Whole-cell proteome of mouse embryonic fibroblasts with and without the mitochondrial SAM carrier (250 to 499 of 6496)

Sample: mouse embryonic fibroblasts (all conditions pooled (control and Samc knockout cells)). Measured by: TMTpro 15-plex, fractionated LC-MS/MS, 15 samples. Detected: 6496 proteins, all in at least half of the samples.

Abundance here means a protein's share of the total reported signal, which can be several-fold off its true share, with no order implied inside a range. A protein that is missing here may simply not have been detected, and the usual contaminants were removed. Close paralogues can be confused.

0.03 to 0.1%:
* ATP-binding cassette sub-family E member 1 (Abce1)
* ATP-binding cassette sub-family F member 1 (Abcf1)
* ATP-binding cassette sub-family F member 2 (Abcf2)
* Apoptotic chromatin condensation inducer in the nucleus (Acin1)
* Actin-related protein 3 (Actr3)
* Afadin (Afdn)
* Aminoacyl tRNA synthase complex-interacting multifunctional protein 1 (Aimp1)
* Delta-1-pyrroline-5-carboxylate synthase (Aldh18a1)
* Aldehyde dehydrogenase, mitochondrial (Aldh2)
* Anillin (Anln)
* Annexin A3 (Anxa3)
* AP-2 complex subunit alpha-1 (Ap2a1)
* Coatomer subunit delta (Arcn1)
* Rho GDP-dissociation inhibitor 1 (Arhgdia)
* Rho guanine nucleotide exchange factor 2 (Arhgef2)
* Asparagine synthetase [glutamine-hydrolyzing] (Asns)
* Argininosuccinate synthase (Ass1)
* Ataxin-2-like protein (Atxn2l)
* Dual E2 ubiquitin-conjugating enzyme/E3 ubiquitin-protein ligase BIRC6 (Birc6)
* eIF5-mimic protein 2 (Bzw1)
* Caprin-1 (Caprin1)
* Cysteine--tRNA ligase, cytoplasmic (Cars1)
* Caveolae-associated protein 1 (Cavin1)
* Caveolae-associated protein 2 (Cavin2)
* Cell division cycle 5-like protein (Cdc5l)
* CLIP-associating protein 1 (Clasp1)
* Calponin-2 (Cnn2)
* Collagen alpha-1(V) chain (Col5a1)
* Coatomer subunit gamma-1 (Copg1)
* Coronin-1C (Coro1c)
* Citrate synthase, mitochondrial (Cs)
* Cold shock domain-containing protein E1 (Csde1)
* Catenin alpha-1 (Ctnna1)
* Catenin delta-1 (Ctnnd1)
* Src substrate cortactin (Cttn)
* Cytoplasmic FMR1-interacting protein 1 (Cyfip1)
* Dynactin subunit 1 (Dctn1)
* ATP-dependent RNA helicase DDX1 (Ddx1)
* Spliceosome RNA helicase Ddx39b (Ddx39b)
* Probable ATP-dependent RNA helicase DDX46 (Ddx46)
* ATP-dependent RNA helicase DHX15 (Dhx15)
* Exosome complex exonuclease RRP44 (Dis3)
* Dynamin-1-like protein (Dnm1l)
* Dynamin-2 (Dnm2)
* Dedicator of cytokinesis protein 7 (Dock7)
* Dipeptidyl peptidase 3 (Dpp3)
* Dihydropyrimidinase-related protein 3 (Dpysl3)
* Proteasome adapter and scaffold protein ECM29 (Ecpas)
* Enhancer of mRNA-decapping protein 4 (Edc4)
* Early endosome antigen 1 (Eea1)
* EH domain-containing protein 1 (Ehd1)
* Eukaryotic translation initiation factor 2A (Eif2a)
* Eukaryotic translation initiation factor 2 subunit 1 (Eif2s1)
* Eukaryotic translation initiation factor 2 subunit 3, X-linked (Eif2s3x)
* Eukaryotic translation initiation factor 3 subunit D (Eif3d)
* Eukaryotic translation initiation factor 3 subunit E (Eif3e)
* Eukaryotic translation initiation factor 3 subunit H (Eif3h)
* Eukaryotic translation initiation factor 3 subunit I (Eif3i)
* Eukaryotic translation initiation factor 3 subunit L (Eif3l)
* Eukaryotic translation initiation factor 4B (Eif4b)
* Eukaryotic translation initiation factor 5B (Eif5b)
* Band 4.1-like protein 3 (Epb41l3)
* FERM, ARHGEF and pleckstrin domain-containing protein 1 (Farp1)
* Fibrillin-1 (Fbn1)
* Fermitin family homolog 2 (Fermt2)
* Four and a half LIM domains protein 1 (Fhl1)
* Filamin A-interacting protein 1-like (Filip1l)
* Peptidyl-prolyl cis-trans isomerase FKBP10 (Fkbp10)
* Peptidyl-prolyl cis-trans isomerase FKBP4 (Fkbp4)
* Far upstream element-binding protein 1 (Fubp1)
* RNA-binding protein FXR1 (Fxr1)
* Ras GTPase-activating protein-binding protein 1 (G3bp1)
* Glucose-6-phosphate 1-dehydrogenase X (G6pdx)
* Glycine--tRNA ligase (Gars1)
* Gem-associated protein 5 (Gemin5)
* Glutamate dehydrogenase 1, mitochondrial (Glud1)
* GMP synthase [glutamine-hydrolyzing] (Gmps)
* Guanine nucleotide-binding protein G(i) subunit alpha-2 (Gnai2)
* Aspartate aminotransferase, mitochondrial (Got2)
* Glucose-6-phosphate isomerase (Gpi)
* Eukaryotic peptide chain release factor GTP-binding subunit ERF3A (Gspt1)
* General transcription factor II-I (Gtf2i)
* Interferon-induced very large GTPase 1 (Gvin1)
* Histone H2AX (H2ax)
* Histone H3.2 (H3c2)
* Trifunctional enzyme subunit alpha, mitochondrial (Hadha)
* Host cell factor 1 (Hcfc1)
* HEAT repeat-containing 1 (Heatr1)
* Hexokinase-2 (Hk2)
* High mobility group protein B1 (Hmgb1)
* Heterogeneous nuclear ribonucleoprotein A1 (Hnrnpa1)
* Heterogeneous nuclear ribonucleoprotein F (Hnrnpf)
* Heterogeneous nuclear ribonucleoprotein H (Hnrnph1)
* Heterogeneous nuclear ribonucleoprotein R (Hnrnpr)
* Peroxisomal multifunctional enzyme type 2 (Hsd17b4)
* Heat shock 70 kDa protein 4L (Hspa4l)
* Insulin-degrading enzyme (Ide)
* Isocitrate dehydrogenase [NAD] subunit alpha, mitochondrial (Idh3a)
* Interleukin enhancer-binding factor 3 (Ilf3)
* Inosine-5'-monophosphate dehydrogenase 2 (Impdh2)
* Integrin alpha-V (Itgav)
* Laminin subunit beta-1 (Lamb1)
* Laminin subunit beta-2 (Lamb2)
* Cytosol aminopeptidase (Lap3)
* La-related protein 1 (Larp1)
* DNA ligase 1 (Lig1)
* Leukotriene A-4 hydrolase (Lta4h)
* Mitogen-activated protein kinase 1 (Mapk1)
* Methionine--tRNA ligase, cytoplasmic (Mars1)
* DNA replication licensing factor MCM4 (Mcm4)
* DNA replication licensing factor MCM5 (Mcm5)
* DNA replication licensing factor MCM7 (Mcm7)
* NADP-dependent malic enzyme (Me1)
* Transport and Golgi organization protein 1 homolog (Mia3)
* Myosin phosphatase Rho-interacting protein (Mprip)
* Monofunctional C1-tetrahydrofolate synthase, mitochondrial (Mthfd1l)
* Unconventional myosin-Va (Myo5a)
* Asparagine--tRNA ligase, cytoplasmic (Nars1)
* Nuclear autoantigenic sperm protein (Nasp)
* RNA cytidine acetyltransferase (Nat10)
* Non-SMC condensin I complex, subunit G (Ncapg)
* Protein Niban 2 (Niban2)
* BOS complex subunit NOMO1 (Nomo1)
* 28S rRNA (cytosine-C(5))-methyltransferase (Nop2)
* Nucleolar protein 56 (Nop56)
* Puromycin-sensitive aminopeptidase (Npepps)
* Vesicle-fusing ATPase (Nsf)
* RNA cytosine C(5)-methyltransferase NSUN2 (Nsun2)
* Nuclear migration protein nudC (Nudc)
* Nuclear pore complex protein Nup133 (Nup133)
* Nuclear pore complex protein Nup153 (Nup153)
* Nuclear pore complex protein Nup155 (Nup155)
* Nucleoporin 205 (Nup205)
* Nuclear pore complex protein Nup98-Nup96 (Nup98)
* Protein kinase C and casein kinase substrate in neurons protein 2 (Pacsin2)
* Bifunctional phosphoribosylaminoimidazole carboxylase/phosphoribosylaminoimidazole succinocarboxamide synthetase (Paics)
* Serine/threonine-protein kinase PAK 2 (Pak2)
* Palladin (Palld)
* Poly(rC)-binding protein 2 (Pcbp2)
* Proliferating cell nuclear antigen (Pcna)
* Protein RRP5 homolog (Pdcd11)
* PDZ and LIM domain protein 5 (Pdlim5)
* Sister chromatid cohesion protein PDS5 homolog B (Pds5b)
* Phosphatidylethanolamine-binding protein 1 (Pebp1)
* Phosphoribosylformylglycinamidine synthase (Pfas)
* 6-phosphogluconate dehydrogenase, decarboxylating (Pgd)
* Pleckstrin homology-like domain family B member 2 (Phldb2)
* Plastin-3 (Pls3)
* Plexin-B2 (Plxnb2)
* DNA-directed RNA polymerase II subunit RPB1 (Polr2a)
* Inorganic pyrophosphatase (Ppa1)
* Peptidyl-prolyl cis-trans isomerase B (Ppib)
* Peptidyl-prolyl cis-trans isomerase D (Ppid)
* Protein phosphatase 1 regulatory subunit 12A (Ppp1r12a)
* Serine/threonine-protein phosphatase 2A 65 kDa regulatory subunit A alpha isoform (Ppp2r1a)
* Pre-mRNA-processing factor 6 (Prpf6)
* Protein PRRC2A (Prrc2a)
* Phosphoserine aminotransferase (Psat1)
* Proteasome subunit alpha type-5 (Psma5)
* 26S proteasome regulatory subunit 4 (Psmc1)
* 26S proteasome regulatory subunit 8 (Psmc5)
* 26S proteasome non-ATPase regulatory subunit 11 (Psmd11)
* 26S proteasome non-ATPase regulatory subunit 13 (Psmd13)
* Polypyrimidine tract-binding protein 1 (Ptbp1)
* Tyrosine-protein phosphatase non-receptor type 11 (Ptpn11)
* Tyrosine-protein phosphatase non-receptor type 23 (Ptpn23)
* Glycogen phosphorylase, brain form (Pygb)
* Glutamine--tRNA ligase (Qars1)
* DNA repair protein RAD50 (Rad50)
* Ankycorbin (Rai14)
* GTP-binding nuclear protein Ran (Ran)
* Ran GTPase-activating protein 1 (Rangap1)
* RNA-binding protein 28 (Rbm28)
* RNA binding motif protein, X-linked-like-1 (Rbmxl1)
* Protein RCC2 (Rcc2)
* Ribonuclease inhibitor (Rnh1)
* Rho-associated protein kinase 2 (Rock2)
* Large ribosomal subunit protein uL16 (Rpl10/Rpl10l)
* Large ribosomal subunit protein uL1 (Rpl10a)
* Large ribosomal subunit protein uL13 (Rpl13a)
* Large ribosomal subunit protein uL14 (Rpl23)
* Large ribosomal subunit protein eL6 (Rpl6)
* Large ribosomal subunit protein uL30 (Rpl7)
* Large ribosomal subunit protein uL10 (Rplp0)
* Dolichyl-diphosphooligosaccharide--protein glycosyltransferase subunit 2 (Rpn2)
* Small ribosomal subunit protein uS19 (Rps15)
* Small ribosomal subunit protein uS5 (Rps2)
* Ubiquitin-ribosomal protein eS31 fusion protein (Rps27a/Ubb/Ubc)
* Small ribosomal subunit protein eS7 (Rps7)
* Small ribosomal subunit protein eS8 (Rps8)
* Ribonucleoside-diphosphate reductase large subunit (Rrm1)
* RNA-splicing ligase RtcB homolog (Rtcb)
* Reticulon-4 (Rtn4)
* RuvB-like 2 (Ruvbl2)
* Deoxynucleoside triphosphate triphosphohydrolase SAMHD1 (Samhd1)
* Serine--tRNA ligase, cytoplasmic (Sars1)
* Spliceosome associated factor 3, U4/U6 recycling protein (Sart3)
* Succinate dehydrogenase [ubiquinone] flavoprotein subunit, mitochondrial (Sdha)
* Protein transport protein Sec23B (Sec23b)
* Protein transport protein Sec31A (Sec31a)
* Septin-11 (Septin11)
* Septin-2 (Septin2)
* Septin-7 (Septin7)
* Septin-9 (Septin9)
* SERPINE1 mRNA-binding protein 1 (Serbp1)
* Serpin B6 (Serpinb6)
* Splicing factor 3B subunit 2 (Sf3b2)
* Solute carrier family 25 member 3 (Slc25a3)
* ADP/ATP translocase 2 (Slc25a5)
* SWI/SNF complex subunit SMARCC1 (Smarcc1)
* Protein SON (Son)
* Serrate RNA effector molecule homolog (Srrt)
* Serine/arginine-rich splicing factor 1 (Srsf1)
* Lupus La protein homolog (Ssb)
* Protein SGT1 homolog (Sugt1)
* Transcription elongation factor SPT5 (Supt5h)
* Switch-associated protein 70 (Swap70)
* Transaldolase (Taldo1)
* Transcription elongation regulator 1 (Tcerg1)
* Transferrin receptor protein 1 (Tfrc)
* Thrombospondin-1 (Thbs1)
* Thyroid hormone receptor-associated protein 3 (Thrap3)
* Tight junction protein 1 (Tjp1)
* Talin-2 (Tln2)
* Lamina-associated polypeptide 2, isoforms alpha/zeta (Tmpo)
* Mitochondrial import receptor subunit TOM70 (Tomm70)
* DNA topoisomerase 1 (Top1)
* Tropomyosin 3, related sequence 7 (Tpm3-rs7)
* Tropomyosin alpha-4 chain (Tpm4)
* Heat shock protein 75 kDa, mitochondrial (Trap1)
* Triple functional domain protein (Trio)
* Tubulin beta-5 chain (Tubb5)
* Tubulin beta-6 chain (Tubb6)
* Elongation factor Tu, mitochondrial (Tufm)
* Thioredoxin (Txn)
* Thioredoxin reductase 1, cytoplasmic (Txnrd1)
* SUMO-activating enzyme subunit 2 (Uba2)
* Ubiquitin-like modifier-activating enzyme 6 (Uba6)
* UDP-glucose 6-dehydrogenase (Ugdh)
* Ubiquitin carboxyl-terminal hydrolase 14 (Usp14)
* Ubiquitin carboxyl-terminal hydrolase 5 (Usp5)
* Ubiquitin carboxyl-terminal hydrolase 7 (Usp7)
* Ubiquitin carboxyl-terminal hydrolase 9X (Usp9x)
* Tryptophan--tRNA ligase, cytoplasmic (Wars1)
* Exportin-5 (Xpo5)
* 5'-3' exoribonuclease 2 (Xrn2)
* 14-3-3 protein gamma (Ywhag)
* 14-3-3 protein theta (Ywhaq)
* 14-3-3 protein zeta/delta (Ywhaz)
* Zyxin (Zyx)